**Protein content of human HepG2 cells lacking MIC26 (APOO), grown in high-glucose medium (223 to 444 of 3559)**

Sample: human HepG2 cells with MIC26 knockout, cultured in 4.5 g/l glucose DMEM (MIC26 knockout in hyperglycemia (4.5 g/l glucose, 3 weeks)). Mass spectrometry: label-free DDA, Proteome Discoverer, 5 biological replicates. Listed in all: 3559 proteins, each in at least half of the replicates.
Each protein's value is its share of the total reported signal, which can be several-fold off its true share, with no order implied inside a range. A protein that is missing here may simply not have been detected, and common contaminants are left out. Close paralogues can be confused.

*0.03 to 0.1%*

| gene | accession |
| --- | --- |
| AARS1 | P49588 |
| ACADM | P11310 |
| ACADVL | P49748 |
| ACIN1 | Q9UKV3 |
| ACLY | P53396 |
| ACOT1 | Q86TX2 |
| ACOT7 | O00154 |
| ACSL3 | O95573 |
| ACSL4 | O60488 |
| ACTN1 | P12814 |
| AIFM1 | O95831 |
| AKR1B10 | O60218 |
| ALDH1B1 | P30837 |
| ALDH6A1 | Q02252 |
| ALDH7A1 | P49419 |
| ALYREF | Q86V81 |
| ANXA4 | P09525 |
| APC2 | O95996 |
| APEX1 | P27695 |
| APMAP | Q9HDC9 |
| APOE | P02649 |
| ARHGDIA | P52565 |
| ATAD3A | Q9NVI7 |
| ATP5MG | O75964 |
| ATP5PD | O75947 |
| ATP6V1B2 | P21281 |
| BCAP31 | P51572 |
| BCLAF1 | Q9NYF8 |
| BSG | P35613 |
| CCAR2 | Q8N163 |
| CCT4 | P50991 |
| CCT5 | P48643 |
| CD2BP2 | O95400 |
| CNP | P09543 |
| COPA | P53621 |
| COX4I1 | P13073 |
| COX5B | P10606 |
| CPSF6 | Q16630 |
| CRYZ | Q08257 |
| CTNNB1 | P35222 |
| CYB5A | P00167 |
| CYB5R3 | P00387 |
| CYC1 | P08574 |
| DDAH1 | O94760 |
| DDOST | P39656 |
| DDX3X | O00571 |
| DDX5 | P17844 |
| DECR2 | Q9NUI1 |
| DHRS2 | Q13268 |
| DHX15 | O43143 |
| DLAT | P10515 |
| DLD | P09622 |
| DLST | P36957 |
| DYNC1H1 | Q14204 |
| ECH1 | Q13011 |
| ECHS1 | P30084 |
| ECI2 | O75521 |
| EFTUD2 | Q15029 |
| EIF3C | Q99613 |
| EIF4A3 | P38919 |
| EIF4B | P23588 |
| EIF4G1 | Q04637 |
| ELAVL1 | Q15717 |
| EML4 | Q9HC35 |
| EPHX1 | P07099 |
| ERH | P84090 |
| EWSR1 | Q01844 |
| EZR | P15311 |
| FAM136A | Q96C01 |
| FBL | P22087 |
| FH | P07954 |
| FKBP1A | P62942 |
| FKBP3 | Q00688 |
| FTL | P02792 |
| FUBP3 | Q96I24 |
| GATD3B | A0A0B4J2D5 |
| GCN1 | Q92616 |
| GFPT1 | Q06210 |
| GLS | O94925 |
| GOT1 | P17174 |
| GPI | P06744 |
| H2AZ2 | Q71UI9 |
| HMGB1 | P09429 |
| HNRNPA0 | Q13151 |
| HNRNPF | P52597 |
| ICAM1 | P05362 |
| IDH2 | P48735 |
| IGFBP1 | P08833 |
| ITGB1 | P05556 |
| KARS1 | Q15046 |
| KPNB1 | Q14974 |
| LAP3 | P28838 |
| LASP1 | Q14847 |
| LMAN1 | P49257 |
| LMAN2 | Q12907 |
| LMO7 | Q8WWI1 |
| LONP1 | P36776 |
| LRRC59 | Q96AG4 |
| MACROH2A1 | O75367 |
| MAP4 | P27816 |
| MAPRE1 | Q15691 |
| MCCC2 | Q9HCC0 |
| MCM2 | P49736 |
| MDH1 | P40925 |
| MOGS | Q13724 |
| MPST | P25325 |
| MTHFD1 | P11586 |
| MTHFD2 | P13995 |
| MYL6 | P60660 |
| NASP | P49321 |
| NDUFAB1 | O14561 |
| NDUFS1 | P28331 |
| NME2 | P22392 |
| NNT | Q13423 |
| NSFL1C | Q9UNZ2 |
| P4HA1 | P13674 |
| PA2G4 | Q9UQ80 |
| PAICS | P22234 |
| PARP1 | P09874 |
| PC | P11498 |
| PCBP1 | Q15365 |
| PCNA | P12004 |
| PCNP | Q8WW12 |
| PDHB | P11177 |
| PDLIM1 | O00151 |
| PECR | Q9BY49 |
| PEG3 | Q9GZU2 |
| PFN1 | P07737 |
| PGD | P52209 |
| PGRMC1 | O00264 |
| PHB2 | Q99623 |
| PLEC | Q15149 |
| POLR2A | P24928 |
| PPID | Q08752 |
| PPP1CA | P62136 |
| PRDX5 | P30044 |
| PRDX6 | P30041 |
| PRKCSH | P14314 |
| PRKDC | P78527 |
| PRP4K | Q13523 |
| PSMA1 | P25786 |
| PSMD11 | O00231 |
| QARS1 | P47897 |
| RAB1A | P62820 |
| RACK1 | P63244 |
| RANBP1 | P43487 |
| RBBP4 | Q09028 |
| RBM14 | Q96PK6 |
| RBM39 | Q14498 |
| RDX | P35241 |
| RPL10 | P27635 |
| RPL11 | P62913 |
| RPL13 | P26373 |
| RPL15 | P61313 |
| RPL21 | P46778 |
| RPL27A | P46776 |
| RPL3 | P39023 |
| RPL6 | Q02878 |
| RPL7 | P18124 |
| RPL8 | P62917 |
| RPLP0 | P05388 |
| RPLP1 | P05386 |
| RPS12 | P25398 |
| RPS14 | P62263 |
| RPS16 | P62249 |
| RPS18 | P62269 |
| RPS20 | P60866 |
| RPS21 | P63220 |
| RPS3A | P61247 |
| RPS6 | P62753 |
| RPS6KA3 | P51812 |
| RPS7 | P62081 |
| RTCB | Q9Y3I0 |
| SAFB | Q15424 |
| SAFB2 | Q14151 |
| SARNP | P82979 |
| SCP2 | P22307 |
| SDHA | P31040 |
| SEC31A | O94979 |
| SF3A1 | Q15459 |
| SF3B1 | O75533 |
| SF3B2 | Q13435 |
| SFXN1 | Q9H9B4 |
| SLC38A2 | Q96QD8 |
| SNRNP200 | O75643 |
| SNRNP70 | P08621 |
| SNRPD2 | P62316 |
| SNTB1 | Q13884 |
| SOD1 | P00441 |
| SRM | P19623 |
| SRSF2 | Q01130 |
| SRSF4 | Q08170 |
| SRSF6 | Q13247 |
| SRSF9 | Q13242 |
| SSBP1 | Q04837 |
| ST13 | P50502 |
| STIP1 | P31948 |
| SUB1 | P53999 |
| SUCLG1 | P53597 |
| SUCLG2 | Q96I99 |
| SULT1A1 | P50225 |
| SUPT16H | Q9Y5B9 |
| TALDO1 | P37837 |
| TCEA1 | P23193 |
| TCOF1 | Q13428 |
| TCP1 | P17987 |
| THRAP3 | Q9Y2W1 |
| TKFC | Q3LXA3 |
| TLN1 | Q9Y490 |
| TMEM256 | Q8N2U0 |
| TMPO | P42166 |
| TOMM70 | O94826 |
| TRAP1 | Q12931 |
| TST | Q16762 |
| TXNDC12 | O95881 |
| UGGT1 | Q9NYU2 |
| UTRN | P46939 |
| VAT1 | Q99536 |
| YARS1 | P54577 |
| YBX1 | P67809 |
| YWHAE | P62258 |
| YWHAZ | P63104 |